## LPC 22:4

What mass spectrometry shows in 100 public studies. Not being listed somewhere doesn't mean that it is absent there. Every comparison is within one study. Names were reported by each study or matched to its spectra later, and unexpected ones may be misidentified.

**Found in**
• blood plasma (Homo sapiens)  17 studies
• blood serum (Homo sapiens)  9 studies
• blood plasma (Mus musculus)  9 studies
• liver (Mus musculus)  7 studies
• cerebral cortex (Mus musculus)  4 studies
• blood serum (Mus musculus)  4 studies
• blood plasma (Rattus norvegicus)  4 studies
• left ventricle (Homo sapiens)  2 studies
• sciatic nerve (Mus musculus)  2 studies
• skeletal muscle (Mus musculus)  2 studies
• basal ganglia (Mus musculus)  2 studies
• cerebellum (Mus musculus)  2 studies
• hippocampus (Mus musculus)  2 studies
• hypothalamus (Mus musculus)  2 studies
• medulla (Mus musculus)  2 studies
• midbrain (Mus musculus)  2 studies
• olfactory bulb (Mus musculus)  2 studies
• pons (Mus musculus)  2 studies
• thalamus (Mus musculus)  2 studies
• lung airways (Mus musculus)  2 studies
• lung (Mus musculus)  2 studies
• colon (Rattus norvegicus)  2 studies
• cultured cells (Trypanosoma brucei brucei)  2 studies
• follicular fluid (Bos taurus)  1 study
• duodenum (Canis lupus familiaris)  1 study
• ileum (Canis lupus familiaris)  1 study
• skeletal muscle (Danio rerio)  1 study
• larva (Danio rerio)  1 study
• head (Drosophila melanogaster)  1 study
• whole body (Haemonchus contortus)  1 study
• dried blood spots (Homo sapiens)  1 study
• GSC 8-11 cells (Homo sapiens)  1 study
• pancreatic cyst fluid (Homo sapiens)  1 study
• iPSC-derived cardiomyocytes (Homo sapiens)  1 study
• subcutaneous adipose tissue (Homo sapiens)  1 study
• visceral adipose tissue (Homo sapiens)  1 study
• esophagus (Homo sapiens)  1 study
• umbilical cord blood plasma (Homo sapiens)  1 study
• cord blood plasma (Homo sapiens)  1 study
• HOG cells (Homo sapiens)  1 study
• adipose stem cells (Homo sapiens)  1 study
• HEK293T cells (Homo sapiens)  1 study
• superior frontal grey matter (Homo sapiens)  1 study
• superior frontal white matter (Homo sapiens)  1 study
• superior parietal grey matter (Homo sapiens)  1 study
• superior parietal white matter (Homo sapiens)  1 study
• thyroid (Homo sapiens)  1 study
• hippocampus (Homo sapiens)  1 study
• aortic valve (Homo sapiens)  1 study
• MCF-7 cells (Homo sapiens)  1 study
• blood (Homo sapiens)  1 study
• Hep3B cells (Homo sapiens)  1 study
• HT-1080 cells (Homo sapiens)  1 study
• glioblastoma stem cells (Homo sapiens)  1 study
• liver (Macaca fascicularis)  1 study
• hepatic portal vein serum (Macaca fascicularis)  1 study
• gastric antrum (Mus musculus)  1 study
• gastric corpus (Mus musculus)  1 study
• dorsal root ganglion (Mus musculus)  1 study
• retina (Mus musculus)  1 study
• heart (Mus musculus)  1 study
• kidney (Mus musculus)  1 study
• blood serum (Mus musculus with Toxoplasma gondii)  1 study
• lung (Mus musculus with Mycobacterium tuberculosis)  1 study
• heart ventricle (Mus musculus)  1 study
• mPDAC1 cells (Mus musculus)  1 study
• pancreatic cancer cells (Mus musculus)  1 study
• bone marrow-derived macrophages (Mus musculus)  1 study
• CD8+ T cells (Mus musculus)  1 study
• supraspinatus muscle (Rattus norvegicus)  1 study
• distal colon (Rattus norvegicus)  1 study
• intestinal neoplasm (Rattus norvegicus)  1 study
• blood serum (Rattus norvegicus)  1 study
• hippocampus (Rattus norvegicus)  1 study
• hypothalamus (Rattus norvegicus)  1 study
• gastrocnemius muscle (Rattus norvegicus)  1 study
• skeletal muscle (vastus lateralis) (Rattus norvegicus)  1 study
• heart (Rattus norvegicus)  1 study
• kidney (Rattus norvegicus)  1 study
• adrenal gland (Rattus norvegicus)  1 study
• spleen (Rattus norvegicus)  1 study
• ovary (Rattus norvegicus)  1 study
• lung (Rattus norvegicus)  1 study
• small intestine (Rattus norvegicus)  1 study
• liver (Rattus norvegicus)  1 study
• brown adipose tissue (Rattus norvegicus)  1 study
• vena cava (Rattus norvegicus)  1 study
• adult female worms (Schistosoma mansoni)  1 study
• optic chiasm (Xenopus laevis)  1 study
• optic tectum (Xenopus laevis)  1 study

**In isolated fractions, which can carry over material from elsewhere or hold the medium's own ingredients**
• skeletal muscle, mitochondria (Homo sapiens)  1 study
• gastric corpus, isolated glands (Mus musculus)  1 study
• skeletal muscle, mitochondria (Mus musculus)  1 study
• kidney cortex, mitochondria (Rattus norvegicus)  1 study

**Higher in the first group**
• tricuspid aortic valve tissue from female patients with fibro-calcific aortic valve disease | fibrotic vs mildly diseased section | 8-fold (n=6)
• tricuspid aortic valve tissue from female patients with fibro-calcific aortic valve disease | calcific vs mildly diseased section | 14-fold (n=6)
• tricuspid aortic valve tissue from male patients with fibro-calcific aortic valve disease | calcific vs mildly diseased section | 5.1-fold (n=8)
• bicuspid aortic valve tissue from male patients with fibro-calcific aortic valve disease | calcific vs mildly diseased section | 4.1-fold (n=4)
• blood plasma of male C57BL/6 mice | high-fat diet for 10 weeks vs chow diet, both in adult mice | 3.2-fold (n=10)
• blood plasma of rats fed a high-fat diet vs blood plasma of rats fed a low-fat control diet | high-fat diet vs low-fat control diet, before meal | 1.7-fold (n=10)
• serum of adult male C57BL/6 mice | high-fat diet vs chow diet, both with plain water | 2-fold (n=11)
• serum of female C57BL/6J mice bearing subcutaneous tumors | low-fiber purified diet vs chow, both with anti-PD-1 | 4.4-fold (n=8)
• bone marrow-derived macrophages from mice | hippuric acid pre-treatment vs none, both stimulated with LPS plus IFNγ | 3.4-fold (n=4)
• activated splenic naive CD8+ T cells from male C57BL/6J mice, cultured with anti-CD3, anti-CD28 and IL-2 for 24 h | G6pd knockout vs G6pd control | 2.7-fold (n=3)
• cultured bloodstream-form Trypanosoma brucei brucei strain 427 cells | MMV688279 (0.5 µM, 5 h) vs DMSO | 1.9-fold (n=4)
• cultured bloodstream-form Trypanosoma brucei brucei strain 427 cells | MMV688776 (0.5 µM, 5 h) vs DMSO | 6.1-fold (n=3)
• cultured bloodstream-form Trypanosoma brucei brucei strain 427 cells | MMV688796 (0.5 µM, 5 h) vs DMSO | 10-fold (n=3)
• cultured bloodstream-form Trypanosoma brucei brucei strain 427 cells | MMV688797 (0.5 µM, 5 h) vs DMSO | 4.6-fold (n=4)
• cultured bloodstream-form Trypanosoma brucei brucei strain 427 cells | MMV688958 (0.5 µM, 5 h) vs DMSO | 7.7-fold (n=4)
• cultured bloodstream-form Trypanosoma brucei brucei strain 427 cells | MIPS15 (1 µM, 5 h) vs DMSO | 1.8-fold (n=4)
• distal colon of rats | tumor vs no tumor, without fish oil | 3.9-fold (n=3)
• esophageal biopsy tissue from patients | esophageal adenocarcinoma vs healthy normal esophagus | 2-fold (n=10)
• liver of male C57BL/6J mice | aged (112 weeks) vs young (8 weeks) | 1.9-fold (n=5)
• lung of adult female BALB/c mice | 4 weeks after Mycobacterium tuberculosis infection vs uninfected | 1.5-fold (n=6)
• lungs of C57BL/6 mice | influenza infection (1 day) vs uninfected, in wild-type mice | 1.6-fold (n=5)

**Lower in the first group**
• blood plasma of mice | db/db diabetic vs db/m control | 2-fold (n=5)
• plasma of pregnant women | delivery vs first trimester | 1.6-fold (n=44)
• blood plasma of rats fed a high-fat diet | after meal vs before meal, high-fat diet | 1.8-fold (n=10)
• blood plasma of 26-week-old female mice | alkylglycerol diet vs standard chow, in non-transgenic mice | 1.6-fold (n=11)
• blood plasma of adult male FVB/NJ mice | streptozotocin-induced diabetes (16 weeks) vs non-diabetic vehicle | 2-fold (n=6)
• bone marrow-derived macrophages from mice | LPS plus IFNγ vs untreated | 8.1-fold (n=4)
• colon of rats | fish oil vs control | 3.6-fold (n=3)
• colon of rats | fish oil vs no fish oil, both with AOM | 3.6-fold (n=3)
• distal colon of rats | fish oil vs no fish oil, without tumor | 5-fold (n=3)
• distal colon of rats | fish oil vs no fish oil, with tumor | 8-fold (n=3)
• human HOG oligodendroglioma cells expressing IDH1 R132H vs human HOG oligodendroglioma cells expressing empty vector | IDH1 R132H vs empty vector, both with DMSO | 1.6-fold (n=8)
• whole 7-day-old zebrafish larvae | ndufs2-/- vs wild type | quantified only in wild type (n=3)

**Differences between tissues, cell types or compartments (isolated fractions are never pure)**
• Homo sapiens | cord blood vs first trimester maternal plasma | 3.5-fold higher (n=44)
• Mus musculus | gastric corpus vs gastric antrum | 9-fold higher (n=6)